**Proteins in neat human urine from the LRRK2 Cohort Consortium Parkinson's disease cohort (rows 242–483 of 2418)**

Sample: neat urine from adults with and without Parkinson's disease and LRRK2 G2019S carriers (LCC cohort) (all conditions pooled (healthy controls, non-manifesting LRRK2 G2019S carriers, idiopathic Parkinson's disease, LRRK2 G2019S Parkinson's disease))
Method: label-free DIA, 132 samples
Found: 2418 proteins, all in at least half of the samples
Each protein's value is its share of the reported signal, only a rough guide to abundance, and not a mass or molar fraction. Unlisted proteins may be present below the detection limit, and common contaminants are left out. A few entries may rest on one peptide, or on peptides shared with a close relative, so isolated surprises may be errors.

| Symbol | Share (%) |
| --- | --- |
| PLAU | 0.03 |
| GP6 | 0.03 |
| MAN1A1 | 0.03 |
| PODXL | 0.03 |
| IGLV1-51 | 0.029 |
| KLK3 | 0.029 |
| CD7 | 0.029 |
| IGKV2-30 | 0.029 |
| COL12A1 | 0.029 |
| LTBP2 | 0.029 |
| UNKL | 0.029 |
| ATRN | 0.029 |
| CADM1 | 0.029 |
| IGSF9B | 0.029 |
| SERPINF2 | 0.028 |
| FABP5 | 0.028 |
| APP | 0.028 |
| MME | 0.027 |
| IGHV1-18 | 0.027 |
| COCH | 0.027 |
| AGRN | 0.027 |
| SPINT2 | 0.027 |
| LAMP2 | 0.027 |
| COL6A3 | 0.027 |
| ZNF74 | 0.027 |
| ICAM2 | 0.027 |
| SIRPA | 0.027 |
| HMCN1 | 0.027 |
| IGLV3-9 | 0.026 |
| ZG16B | 0.026 |
| QSOX1 | 0.026 |
| PRDX1 | 0.026 |
| IGHG4 | 0.026 |
| IGLV8-61 | 0.026 |
| NCKAP1L | 0.026 |
| BTN2A2 | 0.026 |
| CFI | 0.026 |
| CEL | 0.026 |
| GOLM1 | 0.026 |
| ROR2 | 0.025 |
| ENPEP | 0.025 |
| IGLV4-69 | 0.025 |
| IST1 | 0.025 |
| LPA | 0.025 |
| PLG | 0.025 |
| GSTA1 | 0.025 |
| CSPG4 | 0.025 |
| LTBP4 | 0.025 |
| FBN1 | 0.025 |
| OLFM4 | 0.025 |
| SERPINA6 | 0.025 |
| SERPINC1 | 0.024 |
| CTSH | 0.024 |
| MUC1 | 0.024 |
| IGSF8 | 0.024 |
| MADCAM1 | 0.024 |
| ENO1 | 0.024 |
| TXN | 0.024 |
| TNFRSF14 | 0.024 |
| DPEP1 | 0.024 |
| CPVL | 0.024 |
| WDR7 | 0.024 |
| CLEC4G | 0.023 |
| IGKV2D-29 | 0.023 |
| NCMAP | 0.023 |
| CTSZ | 0.023 |
| COL15A1 | 0.023 |
| COL18A1 | 0.023 |
| INHBC | 0.023 |
| CD99 | 0.023 |
| ALDOB | 0.022 |
| PRCP | 0.022 |
| FZD4 | 0.022 |
| CD74 | 0.022 |
| LILRA6 | 0.022 |
| CTBS | 0.022 |
| MMRN2 | 0.022 |
| C7 | 0.021 |
| CPQ | 0.021 |
| DLST | 0.021 |
| S100P | 0.021 |
| ARHGEF38 | 0.021 |
| LAMP1 | 0.02 |
| AMY2B | 0.02 |
| PVR | 0.02 |
| NBL1 | 0.02 |
| GGT1 | 0.02 |
| ICOSLG | 0.02 |
| CTSA | 0.02 |
| LTF | 0.02 |
| LDHA | 0.019 |
| BHMT | 0.019 |
| CD46 | 0.019 |
| CD99L2 | 0.019 |
| AFM | 0.019 |
| IGKV1-8 | 0.019 |
| FABP1 | 0.019 |
| ANGPTL2 | 0.019 |
| LYPD2 | 0.019 |
| IGHV4-61/IGHV4-39/IGHV4-59/… | 0.018 |
| NTM | 0.018 |
| IGLV3-25 | 0.018 |
| ALDOA | 0.018 |
| SPARCL1 | 0.018 |
| HSPA1A/HSPA1B | 0.018 |
| KRT18 | 0.018 |
| RNASET2 | 0.018 |
| IGLV3-19 | 0.018 |
| PI15 | 0.018 |
| GCHFR | 0.017 |
| NGFR | 0.017 |
| ACY1 | 0.017 |
| ASS1 | 0.017 |
| SUSD2 | 0.017 |
| BHMT2 | 0.017 |
| DDAH2 | 0.017 |
| COLEC12 | 0.017 |
| AGT | 0.017 |
| ELAC2 | 0.017 |
| JAM3 | 0.017 |
| IGLV2-18 | 0.017 |
| NECTIN4 | 0.017 |
| ANXA1 | 0.017 |
| PCSK1N | 0.017 |
| MIF | 0.017 |
| GALNS | 0.016 |
| SDC1 | 0.016 |
| HEXB | 0.016 |
| TNXB | 0.016 |
| BCAM | 0.016 |
| PSCA | 0.016 |
| CD320 | 0.016 |
| ADAMTSL4 | 0.016 |
| BNC2 | 0.016 |
| DCTN1 | 0.016 |
| MCAM | 0.016 |
| CTSL | 0.016 |
| C3 | 0.016 |
| C4B | 0.016 |
| PGK1 | 0.016 |
| NEU1 | 0.016 |
| ART3 | 0.016 |
| SLIT3 | 0.015 |
| PCDH1 | 0.015 |
| PAXX | 0.015 |
| LUM | 0.015 |
| CD58 | 0.015 |
| CXCL16 | 0.015 |
| COL4A2 | 0.015 |
| PDCD1LG2 | 0.015 |
| LYZ | 0.015 |
| CPM | 0.015 |
| APOC3 | 0.015 |
| FTO | 0.015 |
| IGFLR1 | 0.015 |
| RTN4RL2 | 0.015 |
| NUCKS1 | 0.015 |
| COBLL1 | 0.015 |
| EFEMP2 | 0.015 |
| FBP2 | 0.015 |
| TFF3 | 0.015 |
| CPE | 0.015 |
| DNASE2 | 0.015 |
| IGLV1-40 | 0.015 |
| PDGFA | 0.014 |
| CNTFR | 0.014 |
| SIAE | 0.014 |
| HUWE1 | 0.014 |
| GPX3 | 0.014 |
| SYPL1 | 0.014 |
| APOA1 | 0.014 |
| DNAAF1 | 0.014 |
| GPRC5C | 0.014 |
| DMKN | 0.014 |
| FLNB | 0.014 |
| SIL1 | 0.014 |
| ROR1 | 0.014 |
| ABHD14B | 0.014 |
| TTR | 0.014 |
| MELTF | 0.014 |
| TPI1 | 0.014 |
| F11R | 0.014 |
| EFNB1 | 0.014 |
| CRNN | 0.013 |
| CREB3L3 | 0.013 |
| PTTG1IP | 0.013 |
| EPHB4 | 0.013 |
| APOE | 0.013 |
| PPIA | 0.013 |
| GSTP1 | 0.013 |
| ACAN | 0.013 |
| CFB | 0.013 |
| RTN4 | 0.013 |
| LOX | 0.013 |
| EEF1A1 | 0.013 |
| FMOD | 0.013 |
| MATN4 | 0.013 |
| ATP6AP1 | 0.013 |
| IGFBP3 | 0.013 |
| GLRX | 0.013 |
| ANXA2 | 0.013 |
| IGHV5-51 | 0.013 |
| NENF | 0.013 |
| THBS1 | 0.013 |
| IGKV2-24 | 0.013 |
| SUSD5 | 0.012 |
| RHCG | 0.012 |
| LY6D | 0.012 |
| REG1A | 0.012 |
| HEXA | 0.012 |
| H2AC4/H2AC11/H2AC7/… | 0.012 |
| PLBD2 | 0.012 |
| IGHV6-1 | 0.012 |
| APOF | 0.012 |
| LAMA4 | 0.012 |
| COL2A1 | 0.012 |
| CLEC14A | 0.012 |
| FBLN7 | 0.012 |
| GASK1B | 0.012 |
| EIF6 | 0.012 |
| CFHR1 | 0.012 |
| NECTIN1 | 0.012 |
| P0DOX2 | 0.012 |
| FLNA | 0.012 |
| CHMP1B | 0.012 |
| BAMBI | 0.012 |
| DDR1 | 0.012 |
| PTPRG | 0.012 |
| CD276 | 0.012 |
| NPR2 | 0.012 |
| COL5A3 | 0.012 |
| PIANP | 0.012 |
| LFNG | 0.011 |
| COL14A1 | 0.011 |
| IGKJ1 | 0.011 |
| NCAM1 | 0.011 |
| ESAM | 0.011 |
| FAHD1 | 0.011 |
| CAMP | 0.011 |
| IGHV5-10-1 | 0.011 |
| HSPB1 | 0.011 |
| MDH1 | 0.011 |